Arabidopsis thaliana DHAD – Dihydroxy-acid dehydratase, chloroplastic

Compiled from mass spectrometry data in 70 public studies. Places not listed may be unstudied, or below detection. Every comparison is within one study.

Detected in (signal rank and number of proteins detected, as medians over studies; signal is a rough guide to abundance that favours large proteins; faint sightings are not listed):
cell suspension culture	no. 350 of 4800 (1 study)
shoot	no. 420 of 4100 (6 studies, 240 to 1000)
leaf epidermis	no. 420 of 3700 (1 study)
whole plant	no. 530 of 4600 (5 studies, 300 to 1700)
root	no. 600 of 4800 (7 studies, 310 to 1100)
rosette	no. 500 of 3100 (4 studies, 370 to 580)
seedling	no. 570 of 3900 (20 studies, middle half 480 to 660)
leaf epidermis (Arabidopsis thaliana with Fusarium graminearum)	no. 580 of 3600 (1 study)
mature pollen	no. 590 of 3700 (1 study)
cultured cells	no. 610 of 3500 (3 studies, 360 to 610)
leaf	no. 560 of 2500 (15 studies, middle half 460 to 700)
dry seed	no. 650 of 2800 (1 study)
seed	no. 480 of 1400 (3 studies, 460 to 710)
seedling (Arabidopsis thaliana with Actinacidiphila cocklensis)	no. 810 of 2400 (1 study)
seedling (Arabidopsis thaliana with Actinacidiphila bryophytorum)	no. 930 of 2400 (1 study)

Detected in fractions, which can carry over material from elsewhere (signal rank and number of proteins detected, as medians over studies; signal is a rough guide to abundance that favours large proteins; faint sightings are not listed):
cotyledon, soluble fraction	no. 180 of 1800 (1 study)
leaf, chloroplasts	no. 160 of 1400 (1 study)
cell suspension culture, soluble fraction	no. 400 of 6000 (1 study)
leaf, ammonium sulfate fraction	no. 190 of 1300 (1 study)
leaf, soluble fraction	no. 270 of 2000 (2 studies, 140 to 400)
hypocotyl, cytosol	no. 340 of 2900 (1 study)
leaf, apoplastic fluid	no. 250 of 1300 (1 study)
leaf apoplast, apoplastic fluid	no. 410 of 1800 (1 study)
leaf apoplast, apoplastic fluid (Arabidopsis thaliana with Albugo laibachii)	no. 450 of 2000 (1 study)
leaf apoplast, apoplastic fluid (Arabidopsis thaliana with Albugo candida)	no. 480 of 2000 (1 study)
seed, monosomes	no. 1000 of 6300 (1 study)
seed, polysomes	no. 1200 of 6400 (1 study)

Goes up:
cold acclimation vs non-acclimated — apoplastic cell wall-associated proteins extracted with CaCl2 from rosettes of Arabidopsis thaliana accession Col-0 — 1.6-fold (n=4)
Cvi-0 vs Col-0, imbibed seeds, monosomal fraction — seeds of Arabidopsis thaliana accession Cvi-0 vs seeds of Arabidopsis thaliana accession Col-0 — 3.1-fold (n=3)
Cvi-0 vs Col-0, imbibed seeds, polysomal fraction — seeds of Arabidopsis thaliana accession Cvi-0 vs seeds of Arabidopsis thaliana accession Col-0 — 1.9-fold (n=3)
24 h white light vs 0 h (etiolated) — whole seedlings of Arabidopsis thaliana Col-0 grown 3 days in the dark — 1.6-fold (n=3)
48 h white light vs 0 h (etiolated) — whole seedlings of Arabidopsis thaliana Col-0 grown 3 days in the dark — 2.1-fold (n=3)
72 h white light vs 0 h (etiolated) — whole seedlings of Arabidopsis thaliana Col-0 grown 3 days in the dark — 2-fold (n=3)
96 h white light vs 0 h (etiolated) — whole seedlings of Arabidopsis thaliana Col-0 grown 3 days in the dark — 2.1-fold (n=3)
carbon starvation vs control with carbon — Arabidopsis thaliana Col-0 plants — 1.6-fold (n=4)

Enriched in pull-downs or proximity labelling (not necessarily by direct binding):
Turbo-FMT pull-down vs Turbo-YFP pull-down — streptavidin pull-downs of biotinylated proteins from Arabidopsis thaliana seedlings — quantified only in Turbo-FMT (n=3)